== Proteins of the mesial (compression-side) periodontal ligament of the mouse maxillary first molar ==

The periodontal ligament is the collagen-rich connective tissue that attaches the tooth root to alveolar bone and cushions chewing forces. Ligament from the mesial side of the maxillary first molar root of young adult male C57BL/6J mice was isolated from stained cryosections by laser microdissection, pooling tissue from several mice per sample. These teeth were the untreated contralateral controls in an orthodontic tooth-movement model, in which this side of a moved tooth would be compressed.

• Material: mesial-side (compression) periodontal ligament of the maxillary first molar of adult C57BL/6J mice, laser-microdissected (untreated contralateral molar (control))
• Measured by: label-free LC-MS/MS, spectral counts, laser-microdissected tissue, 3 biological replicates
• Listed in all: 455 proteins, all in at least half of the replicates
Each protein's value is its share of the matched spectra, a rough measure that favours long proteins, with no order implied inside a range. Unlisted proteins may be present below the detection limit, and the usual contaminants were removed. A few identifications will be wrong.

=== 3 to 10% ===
symbol,protein
Col12a1,Collagen alpha-1(XII) chain
Col1a1,Collagen alpha-1(I) chain
Postn,Periostin

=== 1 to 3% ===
gene,name
Actb,"Actin, cytoplasmic 1"
Alb,Albumin
Anxa2,Annexin A2
Anxa5,Annexin A5
Aspn,Asporin
Col1a2,Collagen alpha-2(I) chain
Col6a3,Collagen alpha-3(VI) chain
Lmna,Prelamin-A/C
Lum,Lumican
Myh9,Myosin-9
Tnn,Tenascin-N
Tuba1c,Tubulin alpha-1C chain
Tubb4b,Tubulin beta-4B chain
Vim,Vimentin

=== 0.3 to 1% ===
symbol,protein
Actn1,Alpha-actinin-1
Aebp1,Adipocyte enhancer-binding protein 1
Ahnak,AHNAK nucleoprotein
Alpl,"Alkaline phosphatase, tissue-nonspecific isozyme"
Anxa1,Annexin A1
Anxa6,Annexin A6
Apoa1,Apolipoprotein A-I
Atp5f1a,"ATP synthase F(1) complex subunit alpha, mitochondrial"
Atp5f1b,"ATP synthase F(1) complex catalytic subunit beta, mitochondrial"
Bgn,Biglycan
C3,Complement C3
Ckap4,Cytoskeleton-associated protein 4
Cltc,Clathrin heavy chain 1
Col3a1,Collagen alpha-1(III) chain
Dcn,Decorin
Dpysl3,Dihydropyrimidinase-related protein 3
Eef1a1,Elongation factor 1-alpha 1
Eef2,Elongation factor 2
Fga,Fibrinogen alpha chain
Flna,Filamin-A
Gapdhrt2,Glyceraldehyde-3-phosphate dehydrogenase
Gsn,Gelsolin
H1-3,Histone H1.3
H2ax,Histone H2AX
H2bc4,Histone H2B type 1-C/E/G
H3c1,Histone H3.1
H4c1,Histone H4
Hba-a1,Alpha globin 1
Hbb-bs,Beta-globin
Hpx,Hemopexin
Hsp90ab1,Heat shock protein HSP 90-beta
Hsp90b1,Endoplasmin
Hspa5,Endoplasmic reticulum chaperone BiP
Hspa8,Heat shock cognate 71 kDa protein
Mdh2,"Malate dehydrogenase, mitochondrial"
Msn,Moesin
Ogn,Mimecan
P4hb,Protein disulfide-isomerase
Pdia3,Protein disulfide-isomerase A3
Plec,Plectin
Ppib,Peptidyl-prolyl cis-trans isomerase B
Prdx1,Peroxiredoxin-1
Rrbp1,Ribosome-binding protein 1
Serpinf1,Pigment epithelium-derived factor
Serpinh1,Serpin H1
Slc25a4,ADP/ATP translocase 1
Tagln2,Transgelin-2
Tf,Serotransferrin
Thbs4,Thrombospondin-4
Tubb5,Tubulin beta-5 chain
Vcp,Transitional endoplasmic reticulum ATPase
Ywhaz,14-3-3 protein zeta/delta

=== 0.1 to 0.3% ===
gene,description
Acat1,"Acetyl-CoA acetyltransferase, mitochondrial"
Aco2,"Aconitate hydratase, mitochondrial"
Ahsg,Alpha-2-HS-glycoprotein
Aldh2,"Aldehyde dehydrogenase, mitochondrial"
Arf1,ADP-ribosylation factor 1
Arpc4,Actin-related protein 2/3 complex subunit 4
Asph,Aspartyl/asparaginyl beta-hydroxylase
Atp5po,"ATP synthase peripheral stalk subunit OSCP, mitochondrial"
Calm1,Calmodulin-1
Calr,Calreticulin
Cfl1,Cofilin-1
Col11a1,Collagen alpha-1(XI) chain
Col5a2,Collagen alpha-2(V) chain
Col6a1,Collagen alpha-1(VI) chain
Col6a2,Collagen alpha-2(VI) chain
Copa,Coatomer subunit alpha
Copb2,Coatomer subunit beta'
Ddost,Dolichyl-diphosphooligosaccharide--protein glycosyltransferase 48 kDa subunit
Ddx39b,Spliceosome RNA helicase Ddx39b
Ddx5,Probable ATP-dependent RNA helicase DDX5
Dpysl2,Dihydropyrimidinase-related protein 2
Dsp,Desmoplakin
Dync1h1,Cytoplasmic dynein 1 heavy chain 1
Eef1g,Elongation factor 1-gamma
Eif4a1,Eukaryotic initiation factor 4A-I
Eno1,Alpha-enolase
Fgb,Fibrinogen beta chain
Fgg,Fibrinogen gamma chain
Fkbp10,Peptidyl-prolyl cis-trans isomerase FKBP10
Fkbp11,Peptidyl-prolyl cis-trans isomerase FKBP11
Fmod,Fibromodulin
Gdi2,Rab GDP dissociation inhibitor beta
Glud1,"Glutamate dehydrogenase 1, mitochondrial"
Gnai2,Guanine nucleotide-binding protein G(i) subunit alpha-2
Got2,"Aspartate aminotransferase, mitochondrial"
Gstm1,Glutathione S-transferase Mu 1
H1-4,Histone H1.4
Hdlbp,Vigilin
Hnrnpa2b1,Heterogeneous nuclear ribonucleoproteins A2/B1
Hnrnpab,Heterogeneous nuclear ribonucleoprotein A/B
Hnrnpk,Heterogeneous nuclear ribonucleoprotein K
Hnrnpm,Heterogeneous nuclear ribonucleoprotein M
Hnrnpu,Heterogeneous nuclear ribonucleoprotein U
Idh2,"Isocitrate dehydrogenase [NADP], mitochondrial"
Ighg2b,Immunoglobulin heavy constant gamma 2B
Iqgap1,Ras GTPase-activating-like protein IQGAP1
Lamp2,Lysosome-associated membrane glycoprotein 2
Lcp1,Plastin-2
Ldha,L-lactate dehydrogenase A chain
Lgals1,Galectin-1
Lrp1,Prolow-density lipoprotein receptor-related protein 1
Mtco2,Cytochrome c oxidase subunit 2
Myl12b,Myosin regulatory light chain 12B
Myof,Myoferlin
Ncl,Nucleolin
Niban1,Protein Niban 1
Nme2,Nucleoside diphosphate kinase B
Olfml3,Olfactomedin-like protein 3
Pcbp1,Poly(rC)-binding protein 1
Pdia4,Protein disulfide-isomerase A4
Pdia6,Protein disulfide-isomerase A6
Pfn1,Profilin-1
Pkm,Pyruvate kinase PKM
Ppia,Peptidyl-prolyl cis-trans isomerase A
Ppic,Peptidyl-prolyl cis-trans isomerase C
Prdx2,Peroxiredoxin-2
Ptbp1,Polypyrimidine tract-binding protein 1
Pzp,Pregnancy zone protein
Rab1a,Ras-related protein Rab-1A
Rab2a,Ras-related protein Rab-2A
Rab7a,Ras-related protein Rab-7a
Rack1,Small ribosomal subunit protein RACK1
Rpl13,Large ribosomal subunit protein eL13
Rpl24,Large ribosomal subunit protein eL24
Rpl35a,Large ribosomal subunit protein eL33
Rpl6,Large ribosomal subunit protein eL6
Rplp0,Large ribosomal subunit protein uL10
Rpn1,Dolichyl-diphosphooligosaccharide--protein glycosyltransferase subunit 1
Rps13,Small ribosomal subunit protein uS15
Rps14,Small ribosomal subunit protein uS11
Rps16,Small ribosomal subunit protein uS9
Rps18,Small ribosomal subunit protein uS13
Rps19,Small ribosomal subunit protein eS19
Rps25,Small ribosomal subunit protein eS25
Rps27a,Ubiquitin-ribosomal protein eS31 fusion protein
Rps3,Small ribosomal subunit protein uS3
Rps4x,Small ribosomal subunit protein eS4
Rps9,Small ribosomal subunit protein uS4
Rpsa,Small ribosomal subunit protein uS2
Sec23a,Protein transport protein Sec23A
Sec31a,Protein transport protein Sec31A
Septin11,Septin-11
Septin9,Septin-9
Serpina1e,Alpha-1-antitrypsin 1-5
Serpina3k,Serine protease inhibitor A3K
Slc25a5,ADP/ATP translocase 2
Snd1,Staphylococcal nuclease domain-containing protein 1
Stt3a,Dolichyl-diphosphooligosaccharide--protein glycosyltransferase subunit STT3A
Tpm3-rs7,"Tropomyosin 3, related sequence 7"
Tpm4,Tropomyosin alpha-4 chain
Vat1,Synaptic vesicle membrane protein VAT-1 homolog
Vcl,Vinculin

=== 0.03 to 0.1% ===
gene,description
Acta1,"Actin, alpha skeletal muscle"
Actn4,Alpha-actinin-4
Actr3,Actin-related protein 3
Akr1b1,Aldo-keto reductase family 1 member B1
Aldh18a1,Delta-1-pyrroline-5-carboxylate synthase
Aldoa,Fructose-bisphosphate aldolase A
Ap2m1,AP-2 complex subunit mu
Apoa4,Apolipoprotein A-IV
Aqp1,Aquaporin-1
Arcn1,Coatomer subunit delta
Arf5,ADP-ribosylation factor 5
Arhgdia,Rho GDP-dissociation inhibitor 1
Arl6ip5,PRA1 family protein 3
Arpc2,Actin-related protein 2/3 complex subunit 2
Arpc3,Actin-related protein 2/3 complex subunit 3
Atp1a1,Sodium/potassium-transporting ATPase subunit alpha-1
Atp5mf,"ATP synthase F(0) complex subunit f, mitochondrial"
Cald1,Caldesmon 1
Cap1,Adenylyl cyclase-associated protein 1
Capg,Macrophage-capping protein
Capza2,F-actin-capping protein subunit alpha-2
Capzb,F-actin-capping protein subunit beta
Cct8,T-complex protein 1 subunit theta
Cnn3,Calponin-3
Col28a1,Collagen alpha-1(XXVIII) chain
Col2a1,Collagen alpha-1(II) chain
Copb1,Coatomer subunit beta
Copg1,Coatomer subunit gamma-1
Coro1c,Coronin-1C
Crabp1,Cellular retinoic acid-binding protein 1
Crtap,Cartilage-associated protein
Cs,"Citrate synthase, mitochondrial"
Cycs,"Cytochrome c, somatic"
D1Pas1,Putative ATP-dependent RNA helicase Pl10
Dad1,Dolichyl-diphosphooligosaccharide--protein glycosyltransferase subunit DAD1
Decr1,"2,4-dienoyl-CoA reductase [(3E)-enoyl-CoA-producing], mitochondrial"
Dlst,"Dihydrolipoyllysine-residue succinyltransferase component of 2-oxoglutarate dehydrogenase complex, mitochondrial"
Dnm2,Dynamin-2
Dstn,Destrin
Eef1d,Elongation factor 1-delta
Emilin1,EMILIN-1
Erp29,Endoplasmic reticulum resident protein 29
F2,Prothrombin
Fbn1,Fibrillin-1
Fkbp9,Peptidyl-prolyl cis-trans isomerase FKBP9
Fn1,Fibronectin
Fth1,Ferritin heavy chain
Ftl1,Ferritin light chain 1
Ganab,Neutral alpha-glucosidase AB
Gnb2,Guanine nucleotide-binding protein G(I)/G(S)/G(T) subunit beta-2
Gpx3,Glutathione peroxidase 3
H1-0,Histone H1.0
H1-2,Histone H1.2
H1-5,Histone H1.5
H2ac4,Histone H2A type 1-B
Hadhb,"Trifunctional enzyme subunit beta, mitochondrial"
Hist2h2aa1,Histone H2A type 2-A
Hmgb1,High mobility group protein B1
Hnrnpa3,Heterogeneous nuclear ribonucleoprotein A3
Hnrnpc,Heterogeneous nuclear ribonucleoproteins C1/C2
Hnrnpd,Heterogeneous nuclear ribonucleoprotein D0
Hsp90aa1,Heat shock protein HSP 90-alpha
Hspa9,"Stress-70 protein, mitochondrial"
Hspd1,"60 kDa heat shock protein, mitochondrial"
Jup,Junction plakoglobin
Kctd12,BTB/POZ domain-containing protein KCTD12
Lamp1,Lysosome-associated membrane glycoprotein 1
Lman1,Protein ERGIC-53
Lrrc59,Leucine-rich repeat-containing protein 59
Lyz2,Lysozyme C-2
Macroh2a2,Core histone macro-H2A.2
Mdh1,"Malate dehydrogenase, cytoplasmic"
Mgp,Matrix Gla protein
Myl6,Myosin light polypeptide 6
Ogdh,2-oxoglutarate dehydrogenase complex component E1
P3h1,Prolyl 3-hydroxylase 1
Pabpc1,Polyadenylate-binding protein 1
Pcbp2,Poly(rC)-binding protein 2
Pcolce,Procollagen C-endopeptidase enhancer 1
Pdhb,"Pyruvate dehydrogenase E1 component subunit beta, mitochondrial"
Pdlim5,PDZ and LIM domain protein 5
Pebp1,Phosphatidylethanolamine-binding protein 1
Phb1,Prohibitin 1
Plg,Plasminogen
Pls3,Plastin-3
Prdx5,"Peroxiredoxin-5, mitochondrial"
Prdx6,Peroxiredoxin-6
Psmd11,26S proteasome non-ATPase regulatory subunit 11
Ptgis,Prostacyclin synthase
Pura,Transcriptional activator protein Pur-alpha
Pvalb,Parvalbumin alpha
Pycr2,Pyrroline-5-carboxylate reductase 2
Pygb,"Glycogen phosphorylase, brain form"
Q7M084,"Kininogen, LMW"
Rab11b,Ras-related protein Rab-11B
Rab14,Ras-related protein Rab-14
Rab5c,Ras-related protein Rab-5C
Rac1,Ras-related C3 botulinum toxin substrate 1
Rcn3,Reticulocalbin-3
Rpl10a,Large ribosomal subunit protein uL1
Rpl11,Large ribosomal subunit protein uL5
Rpl12,Large ribosomal subunit protein uL11
Rpl13a,Large ribosomal subunit protein uL13
Rpl14,Large ribosomal subunit protein eL14
Rpl17,Large ribosomal subunit protein uL22
Rpl22,Large ribosomal subunit protein eL22
Rpl23,Large ribosomal subunit protein uL14
Rpl23a,Large ribosomal subunit protein uL23
Rpl26,Large ribosomal subunit protein uL24
Rpl27,Large ribosomal subunit protein eL27
Rpl27a,Large ribosomal subunit protein uL15
Rpl30,Large ribosomal subunit protein eL30
Rpl31,Large ribosomal subunit protein eL31
Rpl34,Large ribosomal subunit protein eL34
Rpl4,Large ribosomal subunit protein uL4
Rpl5,Large ribosomal subunit protein uL18
Rpl7,Large ribosomal subunit protein uL30
Rpl7a,Large ribosomal subunit protein eL8
Rpl8,Large ribosomal subunit protein uL2
Rpl9,Large ribosomal subunit protein uL6
Rpn2,Dolichyl-diphosphooligosaccharide--protein glycosyltransferase subunit 2
Rps10,Small ribosomal subunit protein eS10
Rps11,Small ribosomal subunit protein uS17
Rps12,Small ribosomal subunit protein eS12
Rps15a,Small ribosomal subunit protein uS8
Rps2,Small ribosomal subunit protein uS5
Rps20,Small ribosomal subunit protein uS10
Rps26,Small ribosomal subunit protein eS26
Rps3a,Small ribosomal subunit protein eS1
Rps5,Small ribosomal subunit protein uS7
Rps6,Small ribosomal subunit protein eS6
Rps7,Small ribosomal subunit protein eS7
Rps8,Small ribosomal subunit protein eS8
S100a6,Protein S100-A6
Sar1a,Small COPII coat GTPase SAR1A
Sec11a,Signal peptidase complex catalytic subunit SEC11A
Sec22b,Vesicle-trafficking protein SEC22b
Septin7,Septin-7
Serpina1a,Alpha-1-antitrypsin 1-1
Serpinb6,Serpin B6
Sfpq,"Splicing factor, proline- and glutamine-rich"
Sfxn3,Sideroflexin-3
Slc25a3,Solute carrier family 25 member 3
Snrpe,Small nuclear ribonucleoprotein E
Spp1,Osteopontin
Sptan1,"Spectrin alpha chain, non-erythrocytic 1"
Srm,Spermidine synthase
Srsf3,Serine/arginine-rich splicing factor 3
Ssr1,Translocon-associated protein subunit alpha
Ssr4,Translocon-associated protein subunit delta
Syncrip,Heterogeneous nuclear ribonucleoprotein Q
Thbs1,Thrombospondin-1
Tkt,Transketolase
Tln1,Talin-1
Tmed10,Transmembrane emp24 domain-containing protein 10
Tmem109,Voltage-gated monoatomic cation channel TMEM109
Tpi1,Triosephosphate isomerase
Tubb3,Tubulin beta-3 chain
Txn,Thioredoxin
Txndc5,Thioredoxin domain-containing protein 5
U5LP42,Anti-H5N1 hemagglutinin monoclonal anitbody H5M9 heavy chain
Uba1,Ubiquitin-like modifier-activating enzyme 1
Vdac1,Non-selective voltage-gated ion channel VDAC1
Vdac2,Non-selective voltage-gated ion channel VDAC2
Vps35,Vacuolar protein sorting-associated protein 35
Wdr1,WD repeat-containing protein 1
Ywhaq,14-3-3 protein theta

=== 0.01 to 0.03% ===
gene,name
Acaa2,"3-ketoacyl-CoA thiolase, mitochondrial"
Acadl,"Long-chain specific acyl-CoA dehydrogenase, mitochondrial"
Actr2,Actin-related protein 2
Adk,Adenosine kinase
Ahcy,Adenosylhomocysteinase
Ak1,Adenylate kinase isoenzyme 1
Aldh3a1,"Aldehyde dehydrogenase, dimeric NADP-preferring"
Anxa11,Annexin A11
Anxa4,Annexin A4
Anxa7,Annexin A7
Ap2a2,AP-2 complex subunit alpha-2
Apoe,Apolipoprotein E
Arpc1b,Actin-related protein 2/3 complex subunit 1B
Atp5f1c,"ATP synthase F(1) complex subunit gamma, mitochondrial"
Bcat2,"Branched-chain-amino-acid aminotransferase, mitochondrial"
Ca3,Carbonic anhydrase 3
Cacna1a,Voltage-dependent P/Q-type calcium channel subunit alpha-1A
Cand1,Cullin-associated NEDD8-dissociated protein 1
Canx,Calnexin
Capn2,Calpain-2 catalytic subunit
Cavin1,Caveolae-associated protein 1
Cct2,T-complex protein 1 subunit beta
Cct3,T-complex protein 1 subunit gamma
Cct6a,T-complex protein 1 subunit zeta
Cct7,T-complex protein 1 subunit eta
Cd44,CD44 antigen
Cd9,CD9 antigen
Cfb,Complement factor B
Cfh,Complement factor H
Clec11a,C-type lectin domain family 11 member A
Clic1,Chloride intracellular channel protein 1
Cnn2,Calponin-2
Coro1a,Coronin-1A
Cp,Ceruloplasmin
Ctnnd1,Catenin delta-1
Cyb5r3,NADH-cytochrome b5 reductase 3
Ddx17,Probable ATP-dependent RNA helicase DDX17
Dhx9,ATP-dependent RNA helicase A
Dld,"Dihydrolipoyl dehydrogenase, mitochondrial"
Eef1b,Elongation factor 1-beta
Ehd3,EH domain-containing protein 3
Eif4b,Eukaryotic translation initiation factor 4B
Eif5a,Eukaryotic translation initiation factor 5A-1
Elavl1,ELAV-like protein 1
Entpd3,Ectonucleoside triphosphate diphosphohydrolase 3
Eprs1,Bifunctional glutamate/proline--tRNA ligase
F10,Coagulation factor X
Flnb,Filamin-B
Fscn1,Fascin
Galk1,Galactokinase
Glg1,Golgi apparatus protein 1
Gpx7,Glutathione peroxidase 7
Gstp1,Glutathione S-transferase P 1
Hadh,"Hydroxyacyl-coenzyme A dehydrogenase, mitochondrial"
Hnrnpf,Heterogeneous nuclear ribonucleoprotein F
Hnrnph1,Heterogeneous nuclear ribonucleoprotein H
Hp1bp3,Heterochromatin protein 1-binding protein 3
Hrg,Histidine-rich glycoprotein
Hsd17b10,3-hydroxyacyl-CoA dehydrogenase type-2
Hspe1,"10 kDa heat shock protein, mitochondrial"
Idh3a,"Isocitrate dehydrogenase [NAD] subunit alpha, mitochondrial"
Itgb1,Integrin beta-1
Mpz,Myelin protein P0
Mrc2,C-type mannose receptor 2
Myo1c,Unconventional myosin-Ic
Nucb1,Nucleobindin-1
Oat,"Ornithine aminotransferase, mitochondrial"
Pdha1,"Pyruvate dehydrogenase E1 component subunit alpha, somatic form, mitochondrial"
Phb2,Prohibitin-2
Ppp2ca,Serine/threonine-protein phosphatase 2A catalytic subunit alpha isoform
Praf2,PRA1 family protein 2
Prdx3,"Thioredoxin-dependent peroxide reductase, mitochondrial"
Prdx4,Peroxiredoxin-4
Psmc3,26S proteasome regulatory subunit 6A
Ptk7,Inactive tyrosine-protein kinase 7
Ran,GTP-binding nuclear protein Ran
Rap1a,Ras-related protein Rap-1A
Rbmxl1,"RNA binding motif protein, X-linked-like-1"
Rhoa,Transforming protein RhoA
Rpl18,Large ribosomal subunit protein eL18
Rpl19,Large ribosomal subunit protein eL19
Rpl28,Large ribosomal subunit protein eL28
Rpl29,Large ribosomal subunit protein eL29
Rpl3,Large ribosomal subunit protein uL3
Rplp2,Large ribosomal subunit protein P2
Rps24,Small ribosomal subunit protein eS24
Rps27,Small ribosomal subunit protein eS27
Rps28,Small ribosomal subunit protein eS28
S100a11,Protein S100-A11
S100a4,Protein S100-A4
Sec13,Protein SEC13 homolog
Sec61a1,Protein transport protein Sec61 subunit alpha isoform 1
Serpinc1,Antithrombin-III
Slc25a12,"Electrogenic aspartate/glutamate antiporter SLC25A12, mitochondrial"
Snrnp200,U5 small nuclear ribonucleoprotein 200 kDa helicase
Snrpa,U1 small nuclear ribonucleoprotein A
Snrpd3,Small nuclear ribonucleoprotein Sm D3
Sntb2,Beta-2-syntrophin
Sparc,SPARC
Spcs2,Signal peptidase complex subunit 2
Spg21,Maspardin
Sptbn1,"Spectrin beta chain, non-erythrocytic 1"
Srpx,Sushi-repeat-containing protein SRPX
Srsf6,Serine/arginine-rich splicing factor 6
Ssr3,Translocon-associated protein subunit gamma
Surf4,Surfeit locus protein 4
Tcp1,T-complex protein 1 subunit alpha
Thbs3,Thrombospondin-3
Tmed9,Transmembrane emp24 domain-containing protein 9
Tpm1,Tropomyosin alpha-1 chain
Ttr,Transthyretin
Ube2n,Ubiquitin-conjugating enzyme E2 N
Uggt1,UDP-glucose:glycoprotein glucosyltransferase 1
Uqcrc1,"Cytochrome b-c1 complex subunit 1, mitochondrial"
Uso1,General vesicular transport factor p115
Vwa5a,von Willebrand factor A domain-containing protein 5A
Ywhah,14-3-3 protein eta

Collagens XII, I and VI, periostin, tenascin-N, lumican and asporin lead the list, alongside the collagen-folding chaperones Serpin H1 and BiP. Tissue-nonspecific alkaline phosphatase, a marker of mineralising cells lining bone and cementum, ranks among the more abundant proteins. Albumin, serotransferrin, complement C3 and both globin chains reflect blood within this vascular tissue.